**Proteome of untransduced human HepG2 hepatoblastoma cells (rows 1–378 of 5300)**

HepG2 is a widely used human hepatoblastoma-derived cell line that keeps many liver functions, including secretion of lipoproteins. These parental cells were grown in standard serum-containing medium. They are the comparison for a line engineered to overexpress LRRC58.

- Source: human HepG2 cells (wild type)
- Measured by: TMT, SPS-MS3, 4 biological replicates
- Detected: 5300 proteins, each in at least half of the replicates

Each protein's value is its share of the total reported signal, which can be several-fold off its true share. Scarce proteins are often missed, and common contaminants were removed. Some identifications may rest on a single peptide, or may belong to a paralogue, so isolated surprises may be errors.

| Rank | Gene | Name | Share (%) |
| --- | --- | --- | --- |
| 1 | FASN | Fatty acid synthase | 0.71 |
| 2 | AHNAK | Neuroblast differentiation-associated protein AHNAK | 0.48 |
| 3 | HSP90AA1 | Heat shock protein HSP 90-alpha | 0.45 |
| 4 | DYNC1H1 | Cytoplasmic dynein 1 heavy chain 1 | 0.43 |
| 5 | APOB | Apolipoprotein B-100 | 0.39 |
| 6 | HSPD1 | 60 kDa heat shock protein, mitochondrial | 0.37 |
| 7 | EEF2 | Elongation factor 2 | 0.34 |
| 8 | SPTBN1 | Spectrin beta chain, non-erythrocytic 1 | 0.31 |
| 9 | FLNB | Filamin-B | 0.31 |
| 10 | HSP90B1 | Endoplasmin | 0.3 |
| 11 | IDH1 | Isocitrate dehydrogenase [NADP] cytoplasmic | 0.3 |
| 12 | PRKDC | DNA-dependent protein kinase catalytic subunit | 0.29 |
| 13 | LRPPRC | Leucine-rich PPR motif-containing protein, mitochondrial | 0.28 |
| 14 | ENO1 | Alpha-enolase | 0.27 |
| 15 | HSPA8 | Heat shock cognate 71 kDa protein | 0.26 |
| 16 | NCL | Nucleolin | 0.26 |
| 17 | P4HB | Protein disulfide-isomerase | 0.25 |
| 18 | EEF1A1 | Elongation factor 1-alpha 1 | 0.25 |
| 19 | ACTN4 | Alpha-actinin-4 | 0.25 |
| 20 | PKM | Pyruvate kinase PKM | 0.24 |
| 21 | GAPDH | Glyceraldehyde-3-phosphate dehydrogenase | 0.24 |
| 22 | TUBA1A | Tubulin alpha-1A chain | 0.24 |
| 23 | SPTAN1 | Spectrin alpha chain, non-erythrocytic 1 | 0.24 |
| 24 | PLEC | Plectin | 0.23 |
| 25 | FLNA | Filamin-A | 0.23 |
| 26 | HSPA5 | Endoplasmic reticulum chaperone BiP | 0.22 |
| 27 | H4C1 | Histone H4 | 0.22 |
| 28 | TLN1 | Talin-1 | 0.21 |
| 29 | PDIA3 | Protein disulfide-isomerase A3 | 0.21 |
| 30 | GPC3 | Glypican-3 | 0.21 |
| 31 | PGK1 | Phosphoglycerate kinase 1 | 0.21 |
| 32 | TUBB3 | Tubulin beta-3 chain | 0.21 |
| 33 | HDLBP | Vigilin | 0.2 |
| 34 | GLUD1 | Glutamate dehydrogenase 1, mitochondrial | 0.2 |
| 35 | RRBP1 | Ribosome-binding protein 1 | 0.2 |
| 36 | ALDH18A1 | Delta-1-pyrroline-5-carboxylate synthase | 0.2 |
| 37 | PRPF8 | Pre-mRNA-processing-splicing factor 8 | 0.2 |
| 38 | HSPE1 | 10 kDa heat shock protein, mitochondrial | 0.2 |
| 39 | LDHA | L-lactate dehydrogenase A chain | 0.19 |
| 40 | H2BC1 | Histone H2B type 1-A | 0.19 |
| 41 | ACLY | ATP-citrate synthase | 0.19 |
| 42 | VIL1 | Villin-1 | 0.19 |
| 43 | PARP1 | Poly [ADP-ribose] polymerase 1 | 0.18 |
| 44 | CALR | Calreticulin | 0.18 |
| 45 | CCT8 | T-complex protein 1 subunit theta | 0.18 |
| 46 | PDIA4 | Protein disulfide-isomerase A4 | 0.18 |
| 47 | GTF2I | General transcription factor II-I | 0.17 |
| 48 | CFL1 | Cofilin-1 | 0.17 |
| 49 | GCN1 | Stalled ribosome sensor GCN1 | 0.17 |
| 50 | MYH10 | Myosin-10 | 0.17 |
| 51 | XRCC6 | X-ray repair cross-complementing protein 6 | 0.17 |
| 52 | HNRNPU | Heterogeneous nuclear ribonucleoprotein U | 0.17 |
| 53 | ATIC | Bifunctional purine biosynthesis protein ATIC | 0.17 |
| 54 | XRCC5 | X-ray repair cross-complementing protein 5 | 0.16 |
| 55 | PFN1 | Profilin-1 | 0.16 |
| 56 | UGGT1 | UDP-glucose:glycoprotein glucosyltransferase 1 | 0.16 |
| 57 | CLTC | Clathrin heavy chain 1 | 0.16 |
| 58 | TARS1 | Threonine--tRNA ligase 1, cytoplasmic | 0.16 |
| 59 | PPIA | Peptidyl-prolyl cis-trans isomerase A | 0.16 |
| 60 | RANBP2 | E3 SUMO-protein ligase RanBP2 | 0.16 |
| 61 | HSPA9 | Stress-70 protein, mitochondrial | 0.16 |
| 62 | MDH1 | Malate dehydrogenase, cytoplasmic | 0.15 |
| 63 | TPI1 | Triosephosphate isomerase | 0.15 |
| 64 | KPNB1 | Importin subunit beta-1 | 0.15 |
| 65 | HYOU1 | Hypoxia up-regulated protein 1 | 0.15 |
| 66 | ALDH1A1 | Aldehyde dehydrogenase 1A1 | 0.15 |
| 67 | PHGDH | D-3-phosphoglycerate dehydrogenase | 0.15 |
| 68 | PCK2 | Phosphoenolpyruvate carboxykinase [GTP], mitochondrial | 0.15 |
| 69 | C3 | Complement C3 | 0.14 |
| 70 | CCT5 | T-complex protein 1 subunit epsilon | 0.14 |
| 71 | TFRC | Transferrin receptor protein 1 | 0.14 |
| 72 | ATP5F1B | ATP synthase F(1) complex subunit beta, mitochondrial | 0.14 |
| 73 | HNRNPR | Heterogeneous nuclear ribonucleoprotein R | 0.14 |
| 74 | VCL | Vinculin | 0.14 |
| 75 | SNRNP200 | U5 small nuclear ribonucleoprotein 200 kDa helicase | 0.14 |
| 76 | VARS1 | Valine--tRNA ligase | 0.14 |
| 77 | USP7 | Ubiquitin carboxyl-terminal hydrolase 7 | 0.14 |
| 78 | AHCY | Adenosylhomocysteinase | 0.14 |
| 79 | RPN1 | Dolichyl-diphosphooligosaccharide--protein glycosyltransferase subunit 1 | 0.14 |
| 80 | TF | Serotransferrin | 0.14 |
| 81 | CCT3 | T-complex protein 1 subunit gamma | 0.14 |
| 82 | RPL7A | Large ribosomal subunit protein eL8 | 0.14 |
| 83 | ATP5F1A | ATP synthase F(1) complex subunit alpha, mitochondrial | 0.14 |
| 84 | CSE1L | Exportin-2 | 0.13 |
| 85 | PA2G4 | Proliferation-associated protein 2G4 | 0.13 |
| 86 | HNRNPM | Heterogeneous nuclear ribonucleoprotein M | 0.13 |
| 87 | HNRNPL | Heterogeneous nuclear ribonucleoprotein L | 0.13 |
| 88 | CANX | Calnexin | 0.13 |
| 89 | EIF3B | Eukaryotic translation initiation factor 3 subunit B | 0.13 |
| 90 | TCP1 | T-complex protein 1 subunit alpha | 0.13 |
| 91 | RPL10A | Large ribosomal subunit protein uL1 | 0.13 |
| 92 | PGAM1 | Phosphoglycerate mutase 1 | 0.13 |
| 93 | AARS1 | Alanine--tRNA ligase, cytoplasmic | 0.13 |
| 94 | FKBP4 | Peptidyl-prolyl cis-trans isomerase FKBP4 | 0.13 |
| 95 | ALDOA | Fructose-bisphosphate aldolase A | 0.13 |
| 96 | COPA | Coatomer subunit alpha | 0.13 |
| 97 | TXN | Thioredoxin | 0.13 |
| 98 | EEF1G | Elongation factor 1-gamma | 0.12 |
| 99 | PAICS | Bifunctional phosphoribosylaminoimidazole carboxylase/phosphoribosylaminoimidazole succinocarboxamide synthetase | 0.12 |
| 100 | TCOF1 | Treacle protein | 0.12 |
| 101 | RPS2 | Small ribosomal subunit protein uS5 | 0.12 |
| 102 | ACSL4 | Long-chain-fatty-acid--CoA ligase 4 | 0.12 |
| 103 | DHX9 | ATP-dependent RNA helicase A | 0.12 |
| 104 | SERPINA1 | Alpha-1-antitrypsin | 0.12 |
| 105 | RPS6KA3 | Ribosomal protein S6 kinase alpha-3 | 0.12 |
| 106 | DDX17 | Probable ATP-dependent RNA helicase DDX17 | 0.12 |
| 107 | APMAP | Adipocyte plasma membrane-associated protein | 0.12 |
| 108 | FN1 | Fibronectin | 0.12 |
| 109 | H2BC15 | Histone H2B type 1-N | 0.12 |
| 110 | HSP90AB1 | Heat shock protein HSP 90-beta | 0.12 |
| 111 | NSF | Vesicle-fusing ATPase | 0.12 |
| 112 | IQGAP2 | Ras GTPase-activating-like protein IQGAP2 | 0.11 |
| 113 | ALDH2 | Aldehyde dehydrogenase, mitochondrial | 0.11 |
| 114 | TKT | Transketolase | 0.11 |
| 115 | LMNA | Prelamin-A/C | 0.11 |
| 116 | ATP1A1 | Sodium/potassium-transporting ATPase subunit alpha-1 | 0.11 |
| 117 | PRDX1 | Peroxiredoxin-1 | 0.11 |
| 118 | RPLP0 | Large ribosomal subunit protein uL10 | 0.11 |
| 119 | UBA1 | Ubiquitin-like modifier-activating enzyme 1 | 0.11 |
| 120 | EPRS1 | Bifunctional glutamate/proline--tRNA ligase | 0.11 |
| 121 | GDI2 | Rab GDP dissociation inhibitor beta | 0.11 |
| 122 | MTHFD1 | C-1-tetrahydrofolate synthase, cytoplasmic | 0.11 |
| 123 | SLC25A5 | ADP/ATP translocase 2 | 0.11 |
| 124 | G6PD | Glucose-6-phosphate 1-dehydrogenase | 0.11 |
| 125 | FDFT1 | Squalene synthase | 0.11 |
| 126 | HADHA | Trifunctional enzyme subunit alpha, mitochondrial | 0.11 |
| 127 | ARF1 | ADP-ribosylation factor 1 | 0.11 |
| 128 | VCP | Transitional endoplasmic reticulum ATPase | 0.11 |
| 129 | TRIM28 | Transcription intermediary factor 1-beta | 0.11 |
| 130 | COPB1 | Coatomer subunit beta | 0.1 |
| 131 | IQGAP1 | Ras GTPase-activating-like protein IQGAP1 | 0.1 |
| 132 | RPS3 | Small ribosomal subunit protein uS3 | 0.1 |
| 133 | CKAP4 | Cytoskeleton-associated protein 4 | 0.1 |
| 134 | EML4 | Echinoderm microtubule-associated protein-like 4 | 0.1 |
| 135 | MSH6 | DNA mismatch repair protein Msh6 | 0.1 |
| 136 | HSPH1 | Heat shock protein 105 kDa | 0.1 |
| 137 | SF3B3 | Splicing factor 3B subunit 3 | 0.1 |
| 138 | DPYSL2 | Dihydropyrimidinase-related protein 2 | 0.1 |
| 139 | ANXA5 | Annexin A5 | 0.1 |
| 140 | UPF1 | Regulator of nonsense transcripts 1 | 0.1 |
| 141 | RPL24 | Large ribosomal subunit protein eL24 | 0.1 |
| 142 | TOP1 | DNA topoisomerase 1 | 0.1 |
| 143 | TUFM | Elongation factor Tu, mitochondrial | 0.1 |
| 144 | PSMD11 | 26S proteasome non-ATPase regulatory subunit 11 | 0.1 |
| 145 | RPL3 | Large ribosomal subunit protein uL3 | 0.1 |
| 146 | HSPA4 | Heat shock 70 kDa protein 4 | 0.1 |
| 147 | VDAC3 | Non-selective voltage-gated ion channel VDAC3 | 0.099 |
| 148 | SND1 | Staphylococcal nuclease domain-containing protein 1 | 0.099 |
| 149 | PRDX3 | Thioredoxin-dependent peroxide reductase, mitochondrial | 0.099 |
| 150 | PSAT1 | Phosphoserine aminotransferase | 0.099 |
| 151 | RPS19 | Small ribosomal subunit protein eS19 | 0.098 |
| 152 | PCBP2 | Poly(rC)-binding protein 2 | 0.098 |
| 153 | TKFC | Triokinase/FMN cyclase | 0.097 |
| 154 | SFPQ | Splicing factor, proline- and glutamine-rich | 0.097 |
| 155 | ECH1 | Delta(3,5)-Delta(2,4)-dienoyl-CoA isomerase, mitochondrial | 0.096 |
| 156 | ALDH1B1 | Aldehyde dehydrogenase X, mitochondrial | 0.096 |
| 157 | ILF3 | Interleukin enhancer-binding factor 3 | 0.096 |
| 158 | IGF2BP1 | Insulin-like growth factor 2 mRNA-binding protein 1 | 0.096 |
| 159 | HNRNPA1 | Heterogeneous nuclear ribonucleoprotein A1 | 0.095 |
| 160 | NPEPPS | Puromycin-sensitive aminopeptidase | 0.095 |
| 161 | ACTN1 | Alpha-actinin-1 | 0.095 |
| 162 | PYGB | Glycogen phosphorylase, brain form | 0.095 |
| 163 | DHX15 | ATP-dependent RNA helicase DHX15 | 0.095 |
| 164 | PEBP1 | Phosphatidylethanolamine-binding protein 1 | 0.095 |
| 165 | HNRNPD | Heterogeneous nuclear ribonucleoprotein D0 | 0.094 |
| 166 | GPI | Glucose-6-phosphate isomerase | 0.094 |
| 167 | GSPT1 | Eukaryotic peptide chain release factor GTP-binding subunit ERF3A | 0.094 |
| 168 | OLA1 | Obg-like ATPase 1 | 0.092 |
| 169 | ANXA6 | Annexin A6 | 0.092 |
| 170 | RAN | GTP-binding nuclear protein Ran | 0.091 |
| 171 | DARS1 | Aspartate--tRNA ligase, cytoplasmic | 0.091 |
| 172 | ASPH | Aspartyl/asparaginyl beta-hydroxylase | 0.091 |
| 173 | FGA | Fibrinogen alpha chain | 0.089 |
| 174 | PPIB | Peptidyl-prolyl cis-trans isomerase B | 0.089 |
| 175 | NPM1 | Nucleophosmin | 0.089 |
| 176 | KTN1 | Kinectin | 0.089 |
| 177 | GART | Trifunctional purine biosynthetic protein adenosine-3 | 0.088 |
| 178 | TPD52L2 | Tumor protein D54 | 0.088 |
| 179 | DDB1 | DNA damage-binding protein 1 | 0.088 |
| 180 | AK4 | Adenylate kinase 4, mitochondrial | 0.087 |
| 181 | PSMD13 | 26S proteasome non-ATPase regulatory subunit 13 | 0.087 |
| 182 | PDCD6IP | Programmed cell death 6-interacting protein | 0.087 |
| 183 | SCP2 | Sterol carrier protein 2 | 0.087 |
| 184 | TPR | Nucleoprotein TPR | 0.087 |
| 185 | GOT1 | Aspartate aminotransferase, cytoplasmic | 0.087 |
| 186 | IMPDH2 | Inosine-5'-monophosphate dehydrogenase 2 | 0.086 |
| 187 | EIF5B | Eukaryotic translation initiation factor 5B | 0.086 |
| 188 | IGF2BP2 | Insulin-like growth factor 2 mRNA-binding protein 2 | 0.086 |
| 189 | PYGL | Glycogen phosphorylase, liver form | 0.086 |
| 190 | RSL1D1 | Ribosomal L1 domain-containing protein 1 | 0.085 |
| 191 | PRDX4 | Peroxiredoxin-4 | 0.085 |
| 192 | DDX1 | ATP-dependent RNA helicase DDX1 | 0.084 |
| 193 | SSB | Lupus La protein | 0.084 |
| 194 | DDX39B | Spliceosome RNA helicase DDX39B | 0.084 |
| 195 | DDX3X | ATP-dependent RNA helicase DDX3X | 0.084 |
| 196 | HADHB | Trifunctional enzyme subunit beta, mitochondrial | 0.084 |
| 197 | NOP56 | Nucleolar protein 56 | 0.084 |
| 198 | TRAP1 | Heat shock protein 75 kDa, mitochondrial | 0.084 |
| 199 | SERBP1 | SERPINE1 mRNA-binding protein 1 | 0.084 |
| 200 | NQO1 | NAD(P)H dehydrogenase [quinone] 1 | 0.084 |
| 201 | ANPEP | Aminopeptidase N | 0.083 |
| 202 | TALDO1 | Transaldolase | 0.083 |
| 203 | KHSRP | Far upstream element-binding protein 2 | 0.083 |
| 204 | EPPK1 | Epiplakin | 0.083 |
| 205 | FARSB | Phenylalanine--tRNA ligase beta subunit | 0.083 |
| 206 | CCT2 | T-complex protein 1 subunit beta | 0.083 |
| 207 | SHMT2 | Serine hydroxymethyltransferase, mitochondrial | 0.083 |
| 208 | VDAC1 | Non-selective voltage-gated ion channel VDAC1 | 0.083 |
| 209 | UGDH | UDP-glucose 6-dehydrogenase | 0.082 |
| 210 | EIF4A3 | Eukaryotic initiation factor 4A-III | 0.082 |
| 211 | GOT2 | Aspartate aminotransferase, mitochondrial | 0.082 |
| 212 | SMC3 | Structural maintenance of chromosomes protein 3 | 0.082 |
| 213 | ACAT1 | Acetyl-CoA acetyltransferase, mitochondrial | 0.081 |
| 214 | PSMD1 | 26S proteasome non-ATPase regulatory subunit 1 | 0.081 |
| 215 | ST13 | Hsc70-interacting protein | 0.081 |
| 216 | CCT4 | T-complex protein 1 subunit delta | 0.08 |
| 217 | PGM1 | Phosphoglucomutase-1 | 0.08 |
| 218 | RPL13A | Large ribosomal subunit protein uL13 | 0.08 |
| 219 | BPNT1 | 3'(2'),5'-bisphosphate nucleotidase 1 | 0.08 |
| 220 | NUP93 | Nuclear pore complex protein Nup93 | 0.08 |
| 221 | ADH5 | Alcohol dehydrogenase class-3 | 0.079 |
| 222 | SLC25A13 | Electrogenic aspartate/glutamate antiporter SLC25A13, mitochondrial | 0.079 |
| 223 | CAND1 | Cullin-associated NEDD8-dissociated protein 1 | 0.079 |
| 224 | VAT1 | Synaptic vesicle membrane protein VAT-1 homolog | 0.079 |
| 225 | HSPA1B | Heat shock 70 kDa protein 1B | 0.079 |
| 226 | ACIN1 | Apoptotic chromatin condensation inducer in the nucleus | 0.079 |
| 227 | UTRN | Utrophin | 0.078 |
| 228 | NASP | Nuclear autoantigenic sperm protein | 0.078 |
| 229 | PDIA6 | Protein disulfide-isomerase A6 | 0.078 |
| 230 | GLG1 | Golgi apparatus protein 1 | 0.078 |
| 231 | CS | Citrate synthase, mitochondrial | 0.078 |
| 232 | KIF5B | Kinesin-1 heavy chain | 0.077 |
| 233 | XPO1 | Exportin-1 | 0.077 |
| 234 | FABP1 | Fatty acid-binding protein, liver | 0.077 |
| 235 | DHRS2 | Dehydrogenase/reductase SDR family member 2, mitochondrial | 0.076 |
| 236 | PGD | 6-phosphogluconate dehydrogenase, decarboxylating | 0.076 |
| 237 | COPG1 | Coatomer subunit gamma-1 | 0.076 |
| 238 | IGF2R | Cation-independent mannose-6-phosphate receptor | 0.076 |
| 239 | UTP20 | Small subunit processome component 20 homolog | 0.076 |
| 240 | ATXN2L | Ataxin-2-like protein | 0.076 |
| 241 | GFPT1 | Glutamine--fructose-6-phosphate aminotransferase [isomerizing] 1 | 0.076 |
| 242 | FH | Fumarate hydratase, mitochondrial | 0.076 |
| 243 | SERPINH1 | Serpin H1 | 0.076 |
| 244 | EZR | Ezrin | 0.075 |
| 245 | PCYOX1 | Prenylcysteine oxidase 1 | 0.075 |
| 246 | SMCHD1 | Structural maintenance of chromosomes flexible hinge domain-containing protein 1 | 0.075 |
| 247 | KARS1 | Lysine--tRNA ligase | 0.075 |
| 248 | MRPL11 | Large ribosomal subunit protein uL11m | 0.075 |
| 249 | BZW1 | eIF5-mimic protein 2 | 0.075 |
| 250 | LMNB1 | Lamin-B1 | 0.075 |
| 251 | GANAB | Neutral alpha-glucosidase AB | 0.074 |
| 252 | PCNA | Proliferating cell nuclear antigen | 0.074 |
| 253 | PSMD2 | 26S proteasome non-ATPase regulatory subunit 2 | 0.074 |
| 254 | LMNB2 | Lamin-B2 | 0.074 |
| 255 | H1-5 | Histone H1.5 | 0.073 |
| 256 | PPP2R1A | Serine/threonine-protein phosphatase 2A 65 kDa regulatory subunit A alpha isoform | 0.073 |
| 257 | ALDH4A1 | Delta-1-pyrroline-5-carboxylate dehydrogenase, mitochondrial | 0.073 |
| 258 | RPL23A | Large ribosomal subunit protein uL23 | 0.073 |
| 259 | ARCN1 | Coatomer subunit delta | 0.073 |
| 260 | PABPC1 | Polyadenylate-binding protein 1 | 0.073 |
| 261 | RPS25 | Small ribosomal subunit protein eS25 | 0.073 |
| 262 | RPL5 | Large ribosomal subunit protein uL18 | 0.073 |
| 263 | TMED10 | Transmembrane emp24 domain-containing protein 10 | 0.073 |
| 264 | MAP4 | Microtubule-associated protein 4 | 0.072 |
| 265 | USO1 | General vesicular transport factor p115 | 0.072 |
| 266 | MYH9 | Myosin-9 | 0.072 |
| 267 | SEC23A | Protein transport protein Sec23A | 0.072 |
| 268 | CKAP5 | Cytoskeleton-associated protein 5 | 0.072 |
| 269 | EIF3I | Eukaryotic translation initiation factor 3 subunit I | 0.072 |
| 270 | PSMC4 | 26S proteasome regulatory subunit 6B | 0.072 |
| 271 | A2M | Alpha-2-macroglobulin | 0.071 |
| 272 | HCFC1 | Host cell factor 1 | 0.071 |
| 273 | HNRNPA3 | Heterogeneous nuclear ribonucleoprotein A3 | 0.071 |
| 274 | SUCLA2 | Succinate--CoA ligase [ADP-forming] subunit beta, mitochondrial | 0.071 |
| 275 | SF3B2 | Splicing factor 3B subunit 2 | 0.071 |
| 276 | AP2B1 | AP-2 complex subunit beta | 0.071 |
| 277 | EPB41L2 | Band 4.1-like protein 2 | 0.071 |
| 278 | LETM1 | Mitochondrial proton/calcium exchanger protein | 0.071 |
| 279 | FBL | rRNA 2'-O-methyltransferase fibrillarin | 0.07 |
| 280 | RARS1 | Arginine--tRNA ligase, cytoplasmic | 0.07 |
| 281 | RPS10 | Small ribosomal subunit protein eS10 | 0.07 |
| 282 | SCFD1 | Sec1 family domain-containing protein 1 | 0.07 |
| 283 | HNRNPDL | Heterogeneous nuclear ribonucleoprotein D-like | 0.07 |
| 284 | RPSA | Small ribosomal subunit protein uS2 | 0.07 |
| 285 | STIP1 | Stress-induced-phosphoprotein 1 | 0.07 |
| 286 | CTNNB1 | Catenin beta-1 | 0.069 |
| 287 | QARS1 | Glutamine--tRNA ligase | 0.069 |
| 288 | HNRNPA2B1 | Heterogeneous nuclear ribonucleoproteins A2/B1 | 0.069 |
| 289 | CHD4 | Chromodomain-helicase-DNA-binding protein 4 | 0.069 |
| 290 | GLDC | Glycine dehydrogenase (decarboxylating), mitochondrial | 0.069 |
| 291 | PSMA6 | Proteasome subunit alpha type-6 | 0.069 |
| 292 | MTREX | Exosome RNA helicase MTR4 | 0.069 |
| 293 | BCAM | Basal cell adhesion molecule | 0.068 |
| 294 | PSMC2 | 26S proteasome regulatory subunit 7 | 0.067 |
| 295 | AKR1C2 | Aldo-keto reductase family 1 member C2 | 0.067 |
| 296 | RABGGTA | Geranylgeranyl transferase type-2 subunit alpha | 0.067 |
| 297 | MDH2 | Malate dehydrogenase, mitochondrial | 0.067 |
| 298 | CAPRIN1 | Caprin-1 | 0.067 |
| 299 | MYBBP1A | Myb-binding protein 1A | 0.067 |
| 300 | GEMIN5 | Gem-associated protein 5 | 0.066 |
| 301 | PC | Pyruvate carboxylase, mitochondrial | 0.066 |
| 302 | ELP1 | Elongator complex protein 1 | 0.066 |
| 303 | EEA1 | Early endosome antigen 1 | 0.066 |
| 304 | UFL1 | E3 UFM1-protein ligase 1 | 0.066 |
| 305 | RPL36A | Large ribosomal subunit protein eL42 | 0.066 |
| 306 | CAPN1 | Calpain-1 catalytic subunit | 0.066 |
| 307 | AFP | Alpha-fetoprotein | 0.066 |
| 308 | C4B | Complement C4-B | 0.065 |
| 309 | RPL23 | Large ribosomal subunit protein uL14 | 0.065 |
| 310 | YWHAE | 14-3-3 protein epsilon | 0.065 |
| 311 | USP9X | Ubiquitin carboxyl-terminal hydrolase 9X | 0.065 |
| 312 | AKR1C3 | Aldo-keto reductase family 1 member C3 | 0.065 |
| 313 | ECPAS | Proteasome adapter and scaffold protein ECM29 | 0.065 |
| 314 | P4HA1 | Prolyl 4-hydroxylase subunit alpha-1 | 0.064 |
| 315 | DDX21 | Nucleolar RNA helicase 2 | 0.064 |
| 316 | ATP5PO | ATP synthase peripheral stalk subunit OSCP, mitochondrial | 0.064 |
| 317 | ACOT2 | Acyl-coenzyme A thioesterase 2, mitochondrial | 0.064 |
| 318 | PSMC3 | 26S proteasome regulatory subunit 6A | 0.064 |
| 319 | WDR36 | WD repeat-containing protein 36 | 0.064 |
| 320 | CNN3 | Calponin-3 | 0.063 |
| 321 | SUPT16H | FACT complex subunit SPT16 | 0.063 |
| 322 | SNRNP70 | U1 small nuclear ribonucleoprotein 70 kDa | 0.063 |
| 323 | PRDX5 | Peroxiredoxin-5, mitochondrial | 0.063 |
| 324 | RPL4 | Large ribosomal subunit protein uL4 | 0.063 |
| 325 | LAMB1 | Laminin subunit beta-1 | 0.063 |
| 326 | ACACA | Acetyl-CoA carboxylase 1 | 0.063 |
| 327 | HNRNPH1 | Heterogeneous nuclear ribonucleoprotein H | 0.063 |
| 328 | CCT6A | T-complex protein 1 subunit zeta | 0.062 |
| 329 | ENO3 | Beta-enolase | 0.062 |
| 330 | LAMA5 | Laminin subunit alpha-5 | 0.062 |
| 331 | RPL30 | Large ribosomal subunit protein eL30 | 0.062 |
| 332 | ASNS | Asparagine synthetase [glutamine-hydrolyzing] | 0.062 |
| 333 | RPL6 | Large ribosomal subunit protein eL6 | 0.062 |
| 334 | CNP | 2',3'-cyclic-nucleotide 3'-phosphodiesterase | 0.062 |
| 335 | MTTP | Microsomal triglyceride transfer protein large subunit | 0.062 |
| 336 | EIF4G1 | Eukaryotic translation initiation factor 4 gamma 1 | 0.062 |
| 337 | RAB7A | Ras-related protein Rab-7a | 0.062 |
| 338 | PACSIN2 | Protein kinase C and casein kinase substrate in neurons protein 2 | 0.061 |
| 339 | RPS15A | Small ribosomal subunit protein uS8 | 0.061 |
| 340 | POR | NADPH--cytochrome P450 reductase | 0.061 |
| 341 | GSR | Glutathione reductase, mitochondrial | 0.061 |
| 342 | TPP2 | Tripeptidyl-peptidase 2 | 0.061 |
| 343 | SF3B1 | Splicing factor 3B subunit 1 | 0.061 |
| 344 | EIF3A | Eukaryotic translation initiation factor 3 subunit A | 0.061 |
| 345 | PRDX2 | Peroxiredoxin-2 | 0.061 |
| 346 | DECR1 | 2,4-dienoyl-CoA reductase [(3E)-enoyl-CoA-producing], mitochondrial | 0.061 |
| 347 | RPL9 | Large ribosomal subunit protein uL6 | 0.061 |
| 348 | MCM2 | DNA replication licensing factor MCM2 | 0.061 |
| 349 | EIF3L | Eukaryotic translation initiation factor 3 subunit L | 0.06 |
| 350 | RPS9 | Small ribosomal subunit protein uS4 | 0.06 |
| 351 | ROCK2 | Rho-associated protein kinase 2 | 0.06 |
| 352 | MDN1 | Midasin | 0.06 |
| 353 | ATP6V1A | V-type proton ATPase catalytic subunit A | 0.06 |
| 354 | SEPTIN9 | Septin-9 | 0.06 |
| 355 | PCMT1 | Protein-L-isoaspartate(D-aspartate) O-methyltransferase | 0.06 |
| 356 | HSD17B4 | Peroxisomal multifunctional enzyme type 2 | 0.06 |
| 357 | CNOT1 | CCR4-NOT transcription complex subunit 1 | 0.059 |
| 358 | PPAT | Amidophosphoribosyltransferase | 0.059 |
| 359 | PCBP1 | Poly(rC)-binding protein 1 | 0.059 |
| 360 | PCM1 | Pericentriolar material 1 protein | 0.059 |
| 361 | DDX27 | Probable ATP-dependent RNA helicase DDX27 | 0.059 |
| 362 | DIAPH1 | Protein diaphanous homolog 1 | 0.059 |
| 363 | MACF1 | Isoform of Q9UPN3, Microtubule-actin cross-linking factor 1, isoforms 1/2/3/5 | 0.059 |
| 364 | PLIN3 | Perilipin-3 | 0.058 |
| 365 | EIF2A | Eukaryotic translation initiation factor 2A | 0.058 |
| 366 | RPL15 | Large ribosomal subunit protein eL15 | 0.058 |
| 367 | HUWE1 | E3 ubiquitin-protein ligase HUWE1 | 0.058 |
| 368 | CNN2 | Calponin-2 | 0.058 |
| 369 | TPM1 | Tropomyosin alpha-1 chain | 0.058 |
| 370 | UQCRC2 | Cytochrome b-c1 complex subunit 2, mitochondrial | 0.058 |
| 371 | ERO1A | ERO1-like protein alpha | 0.058 |
| 372 | H2AX | Histone H2AX | 0.058 |
| 373 | RPL38 | Large ribosomal subunit protein eL38 | 0.058 |
| 374 | BMS1 | Ribosome biogenesis protein BMS1 homolog | 0.058 |
| 375 | HMGCS1 | Hydroxymethylglutaryl-CoA synthase, cytoplasmic | 0.058 |
| 376 | RPL14 | Large ribosomal subunit protein eL14 | 0.058 |
| 377 | AFDN | Isoform of P55196, Afadin | 0.057 |
| 378 | AIFM1 | Apoptosis-inducing factor 1, mitochondrial | 0.057 |

Apolipoprotein B-100 and fatty acid synthase rank very high, which reflects the lipogenic, lipoprotein-secreting character of HepG2. Glypican-3 is prominent; it is a marker of fetal liver and hepatoblastoma.